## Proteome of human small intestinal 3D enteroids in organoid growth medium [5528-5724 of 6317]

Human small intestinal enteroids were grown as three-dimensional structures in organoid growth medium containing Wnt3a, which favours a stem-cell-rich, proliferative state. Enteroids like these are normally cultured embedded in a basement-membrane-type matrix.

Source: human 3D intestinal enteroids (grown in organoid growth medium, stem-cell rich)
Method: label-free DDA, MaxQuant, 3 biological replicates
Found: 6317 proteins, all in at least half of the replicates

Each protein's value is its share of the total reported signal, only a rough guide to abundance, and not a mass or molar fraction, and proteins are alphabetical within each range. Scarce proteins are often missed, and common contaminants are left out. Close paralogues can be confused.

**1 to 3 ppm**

| symbol | accession | protein |
| --- | --- | --- |
| ACTR5 | Q9H9F9 | Actin-related protein 5 |
| ADAMTSL4 | Q6UY14 | ADAMTS-like protein 4 |
| AGA | P20933 | N(4)-(beta-N-acetylglucosaminyl)-L-asparaginase |
| ALKBH7 | Q9BT30 | Alpha-ketoglutarate-dependent dioxygenase alkB homolog 7, mitochondrial |
| AP5B1 | Q2VPB7 | AP-5 complex subunit beta-1 |
| AP5M1 | Q9H0R1 | AP-5 complex subunit mu-1 |
| ARB2A | Q8WUF8 | Cotranscriptional regulator ARB2A |
| ARHGAP21 | Q5T5U3 | Rho GTPase-activating protein 21 |
| ARHGAP6 | O43182 | Rho GTPase-activating protein 6 |
| ARHGEF26 | Q96DR7 | Rho guanine nucleotide exchange factor 26 |
| ARR3 | P36575 | Arrestin-C |
| ATAT1 | Q5SQI0 | Alpha-tubulin N-acetyltransferase 1 |
| ATL1 | Q8WXF7 | Atlastin-1 |
| ATP7B | P35670 | Copper-transporting ATPase 2 |
| BACE2 | Q9Y5Z0 | Beta-secretase 2 |
| BARGIN | Q6ZT62 | Bargin |
| BCL3 | P20749 | B-cell lymphoma 3 protein |
| BGN | P21810 | Biglycan |
| BRD3 | Q15059 | Bromodomain-containing protein 3 |
| C1orf122 | Q6ZSJ8 | Uncharacterized protein C1orf122 |
| C1orf198 | Q9H425 | Uncharacterized protein C1orf198 |
| C1orf50 | Q9BV19 | Uncharacterized protein C1orf50 |
| C2orf49 | Q9BVC5 | Ashwin |
| CAAP1 | Q9H8G2 | Caspase activity and apoptosis inhibitor 1 |
| CACUL1 | Q86Y37 | CDK2-associated and cullin domain-containing protein 1 |
| CASC3 | O15234 | Protein CASC3 |
| CC2D1B | Q5T0F9 | Coiled-coil and C2 domain-containing protein 1B |
| CCDC9B | Q6ZUT6 | Coiled-coil domain-containing protein 9B |
| CDC123 | O75794 | Translation initiation factor eIF2 assembly protein |
| CDC34 | P49427 | Ubiquitin-conjugating enzyme E2 R1 |
| CDHR2 | Q9BYE9 | Cadherin-related family member 2 |
| CDK16 | Q00536 | Cyclin-dependent kinase 16 |
| CENPM | Q9NSP4 | Centromere protein M |
| CES1 | P23141 | Liver carboxylesterase 1 |
| CHCHD5 | Q9BSY4 | Coiled-coil-helix-coiled-coil-helix domain-containing protein 5 |
| CHPT1 | Q8WUD6 | Cholinephosphotransferase 1 |
| CLN3 | Q13286 | Battenin |
| COL6A2 | P12110 | Collagen alpha-2(VI) chain |
| CRTC2 | Q53ET0 | CREB-regulated transcription coactivator 2 |
| CYP3A4 | P08684 | Cytochrome P450 3A4 |
| DAAM1 | Q9Y4D1 | Disheveled-associated activator of morphogenesis 1 |
| DDHD1 | Q8NEL9 | Phospholipase DDHD1 |
| DDO | Q99489 | D-aspartate oxidase |
| DENND6A | Q8IWF6 | Protein DENND6A |
| DGKZ | Q13574 | Diacylglycerol kinase zeta |
| DNAJB12 | Q9NXW2 | DnaJ homolog subfamily B member 12 |
| DNAJC25 | Q9H1X3 | DnaJ homolog subfamily C member 25 |
| DNMBP | Q6XZF7 | Dynamin-binding protein |
| DPH1 | Q9BZG8 | 2-(3-amino-3-carboxypropyl)histidine synthase subunit 1 |
| DYRK1A/DYRK1B | Q13627 | Dual specificity tyrosine-phosphorylation-regulated kinase 1A |
| EGFR | P00533 | Epidermal growth factor receptor |
| EIF4ENIF1 | Q9NRA8 | Eukaryotic translation initiation factor 4E transporter |
| ENC1 | O14682 | Ectoderm-neural cortex protein 1 |
| ENGASE | Q8NFI3 | Cytosolic endo-beta-N-acetylglucosaminidase |
| ENTPD4 | Q9Y227 | Ectonucleoside triphosphate diphosphohydrolase 4 |
| EVL | Q9UI08 | Ena/VASP-like protein |
| FBXO38 | Q6PIJ6 | F-box only protein 38 |
| FBXO4 | Q9UKT5 | F-box only protein 4 |
| FBXO44 | Q9H4M3 | F-box only protein 44 |
| FBXO6 | Q9NRD1 | F-box only protein 6 |
| FLRT3 | Q9NZU0 | Leucine-rich repeat transmembrane protein FLRT3 |
| FRY | Q5TBA9 | Protein furry homolog |
| FTL | P02792 | Ferritin light chain |
| GGT5 | P36269 | Glutathione hydrolase 5 proenzyme |
| GLIPR2 | Q9H4G4 | Golgi-associated plant pathogenesis-related protein 1 |
| GPR180 | Q86V85 | Integral membrane protein GPR180 |
| GPT | P24298 | Alanine aminotransferase 1 |
| GPX3 | P22352 | Glutathione peroxidase 3 |
| GRTP1 | Q5TC63 | Growth hormone-regulated TBC protein 1 |
| HAUS3 | Q68CZ6 | HAUS augmin-like complex subunit 3 |
| HECA | Q9UBI9 | Headcase protein homolog |
| HLA-E | P13747 | HLA class I histocompatibility antigen, alpha chain E |
| HNF1B | P35680 | Hepatocyte nuclear factor 1-beta |
| IBTK | Q9P2D0 | Inhibitor of Bruton tyrosine kinase |
| ICA1 | Q05084 | Islet cell autoantigen 1 |
| IFT27 | Q9BW83 | Intraflagellar transport protein 27 homolog |
| INCENP | Q9NQS7 | Inner centromere protein |
| INSR | P06213 | Insulin receptor |
| LCK | P06239 | Tyrosine-protein kinase Lck |
| LRP10 | Q7Z4F1 | Low-density lipoprotein receptor-related protein 10 |
| LRRC8E | Q6NSJ5 | Volume-regulated anion channel subunit LRRC8E |
| MAN2A2 | P49641 | Alpha-mannosidase 2x |
| MAP2 | P11137 | Microtubule-associated protein 2 |
| MAP3K7 | O43318 | Mitogen-activated protein kinase kinase kinase 7 |
| MAP4K3 | Q8IVH8 | Mitogen-activated protein kinase kinase kinase kinase 3 |
| MBTPS1 | Q14703 | Membrane-bound transcription factor site-1 protease |
| MED21 | Q13503 | Mediator of RNA polymerase II transcription subunit 21 |
| MED27 | Q6P2C8 | Mediator of RNA polymerase II transcription subunit 27 |
| METTL2B | Q6P1Q9 | tRNA N(3)-cytidine methyltransferase METTL2B |
| MFSD6 | Q6ZSS7 | Major facilitator superfamily domain-containing protein 6 |
| MGRN1/RNF157 | O60291 | E3 ubiquitin-protein ligase MGRN1 |
| MIER1 | Q8N108 | Mesoderm induction early response protein 1 |
| MMP14 | P50281 | Matrix metalloproteinase-14 |
| MOGAT2 | Q3SYC2 | 2-acylglycerol O-acyltransferase 2 |
| N4BP1 | O75113 | NEDD4-binding protein 1 |
| NAA20 | P61599 | N-alpha-acetyltransferase 20 |
| NDOR1 | Q9UHB4 | NADPH-dependent diflavin oxidoreductase 1 |
| NFIB | O00712 | Nuclear factor 1 B-type |
| NOP53 | Q9NZM5 | Ribosome biogenesis protein NOP53 |
| NSD3 | Q9BZ95 | Histone-lysine N-methyltransferase NSD3 |
| NSMCE3 | Q96MG7 | Non-structural maintenance of chromosomes element 3 homolog |
| NUP42 | O15504 | Nucleoporin NUP42 |
| NVL | O15381 | Nuclear valosin-containing protein-like |
| OSBPL7 | Q9BZF2 | Oxysterol-binding protein-related protein 7 |
| OXNAD1 | Q96HP4 | Oxidoreductase NAD-binding domain-containing protein 1 |
| PALM2AKAP2 | Q9Y2D5 | PALM2-AKAP2 fusion protein |
| PCBD2 | Q9H0N5 | Pterin-4-alpha-carbinolamine dehydratase 2 |
| PCSK5 | Q92824 | Proprotein convertase subtilisin/kexin type 5 |
| PGS1 | Q32NB8 | CDP-diacylglycerol--glycerol-3-phosphate 3-phosphatidyltransferase, mitochondrial |
| PI4KB | Q9UBF8 | Phosphatidylinositol 4-kinase beta |
| PKMYT1 | Q99640 | Membrane-associated tyrosine- and threonine-specific cdc2-inhibitory kinase |
| PLD2 | O14939 | Phospholipase D2 |
| POLR1G | O15446 | DNA-directed RNA polymerase I subunit RPA34 |
| POLR3A | O14802 | DNA-directed RNA polymerase III subunit RPC1 |
| PPP1R18 | Q6NYC8 | Phostensin |
| PPP3CB | P16298 | Serine/threonine-protein phosphatase 2B catalytic subunit beta isoform |
| PRAP1 | Q96NZ9 | Proline-rich acidic protein 1 |
| PRIM2 | P49643 | DNA primase large subunit |
| PRSS22 | Q9GZN4 | Brain-specific serine protease 4 |
| PTPN9 | P43378 | Tyrosine-protein phosphatase non-receptor type 9 |
| RAB15 | P59190 | Ras-related protein Rab-15 |
| RAB33B | Q9H082 | Ras-related protein Rab-33B |
| RABEP1 | Q15276 | Rab GTPase-binding effector protein 1 |
| RAD9A | Q99638 | Cell cycle checkpoint control protein RAD9A |
| RAPGEF2 | Q9Y4G8 | Rap guanine nucleotide exchange factor 2 |
| RBKS | Q9H477 | Ribokinase |
| RC3H1 | Q5TC82 | Roquin-1 |
| RFLNA | Q6ZTI6 | Refilin-A |
| RFX1 | P22670 | MHC class II regulatory factor RFX1 |
| RGL2 | O15211 | Ral guanine nucleotide dissociation stimulator-like 2 |
| RIOK1 | Q9BRS2 | Serine/threonine-protein kinase RIO1 |
| RMND5A | Q9H871 | E3 ubiquitin-protein transferase RMND5A |
| RNASEH2C | Q8TDP1 | Ribonuclease H2 subunit C |
| RNF128 | Q8TEB7 | E3 ubiquitin-protein ligase RNF128 |
| RNF181 | Q9P0P0 | E3 ubiquitin-protein ligase RNF181 |
| RRP36 | Q96EU6 | Ribosomal RNA processing protein 36 homolog |
| RUNDC1 | Q96C34 | RUN domain-containing protein 1 |
| RXRA/RXRG | P19793 | Retinoic acid receptor RXR-alpha |
| SCRN3 | Q0VDG4 | Secernin-3 |
| SHFL | Q9NUL5 | Shiftless antiviral inhibitor of ribosomal frameshifting protein |
| SIDT2 | Q8NBJ9 | SID1 transmembrane family member 2 |
| SIKE1 | Q9BRV8 | Suppressor of IKBKE 1 |
| SLC25A25 | Q6KCM7 | Mitochondrial adenyl nucleotide antiporter SLC25A25 |
| SLC25A29 | Q8N8R3 | Mitochondrial basic amino acids transporter |
| SLC25A51/SLC25A52 | Q9H1U9 | Mitochondrial nicotinamide adenine dinucleotide transporter SLC25A51 |
| SLC48A1 | Q6P1K1 | Heme transporter HRG1 |
| SLC51B | Q86UW2 | Organic solute transporter subunit beta |
| SLC5A1 | P13866 | Sodium/glucose cotransporter 1 |
| SLC66A3 | Q8N755 | Solute carrier family 66 member 3 |
| SLX9 | Q9NSI2 | Ribosome biogenesis protein SLX9 homolog |
| SMPD2 | O60906 | Sphingomyelin phosphodiesterase 2 |
| SMYD3 | Q9H7B4 | Histone-lysine N-methyltransferase SMYD3 |
| SPIN1/SPIN2B/SPIN2A/… | Q9Y657 | Spindlin-1 |
| SUGP2 | Q8IX01 | SURP and G-patch domain-containing protein 2 |
| SULT1C2 | O00338 | Sulfotransferase 1C2 |
| TAF5 | Q15542 | Transcription initiation factor TFIID subunit 5 |
| TBC1D2 | Q9BYX2 | TBC1 domain family member 2A |
| TFB2M | Q9H5Q4 | Dimethyladenosine transferase 2, mitochondrial |
| TGFBI | Q15582 | Transforming growth factor-beta-induced protein ig-h3 |
| TIMP1 | P01033 | Metalloproteinase inhibitor 1 |
| TMCC1 | O94876 | Transmembrane and coiled-coil domains protein 1 |
| TMEM164 | Q5U3C3 | Transmembrane protein 164 |
| TMEM65 | Q6PI78 | Transmembrane protein 65 |
| TMPRSS2 | O15393 | Transmembrane protease serine 2 |
| TNFRSF10A | O00220 | Tumor necrosis factor receptor superfamily member 10A |
| TNIP2 | Q8NFZ5 | TNFAIP3-interacting protein 2 |
| TOE1 | Q96GM8 | Target of EGR1 protein 1 |
| TP53BP2 | Q13625 | Apoptosis-stimulating of p53 protein 2 |
| TRAFD1 | O14545 | TRAF-type zinc finger domain-containing protein 1 |
| TRAPPC2L | Q9UL33 | Trafficking protein particle complex subunit 2-like protein |
| TRIM14 | Q14142 | Tripartite motif-containing protein 14 |
| TRIM3 | O75382 | Tripartite motif-containing protein 3 |
| TTF2 | Q9UNY4 | Transcription termination factor 2 |
| TTPAL | Q9BTX7 | Alpha-tocopherol transfer protein-like |
| UBAP1 | Q9NZ09 | Ubiquitin-associated protein 1 |
| UBE2B | P63146 | Ubiquitin-conjugating enzyme E2 B |
| UGCG | Q16739 | Ceramide glucosyltransferase |
| UGGT2 | Q9NYU1 | UDP-glucose:glycoprotein glucosyltransferase 2 |
| USP12/USP46 | O75317 | Ubiquitin carboxyl-terminal hydrolase 12 |
| VANGL1 | Q8TAA9 | Vang-like protein 1 |
| WAC | Q9BTA9 | WW domain-containing adapter protein with coiled-coil |
| WASHC2A | Q641Q2 | WASH complex subunit 2A |
| WDR74 | Q6RFH5 | WD repeat-containing protein 74 |
| WWP1 | Q9H0M0 | NEDD4-like E3 ubiquitin-protein ligase WWP1 |
| WWP2 | O00308 | NEDD4-like E3 ubiquitin-protein ligase WWP2 |
| XIAP | P98170 | E3 ubiquitin-protein ligase XIAP |
| XPO6 | Q96QU8 | Exportin-6 |
| YRDC | Q86U90 | Threonylcarbamoyl-AMP synthase |
| ZBTB8OS | Q8IWT0 | Protein archease |
| ZC3H13 | Q5T200 | Zinc finger CCCH domain-containing protein 13 |
| ZFYVE1 | Q9HBF4 | Zinc finger FYVE domain-containing protein 1 |
| ZFYVE21 | Q9BQ24 | Zinc finger FYVE domain-containing protein 21 |
| ZGPAT | Q8N5A5 | Zinc finger CCCH-type with G patch domain-containing protein |
| ZNF24 | P17028 | Zinc finger protein 24 |
| ZNF384 | Q8TF68 | Zinc finger protein 384 |
| ZNF451 | Q9Y4E5 | E3 SUMO-protein ligase ZNF451 |
| ZNF654 | Q8IZM8 | Zinc finger protein 654 |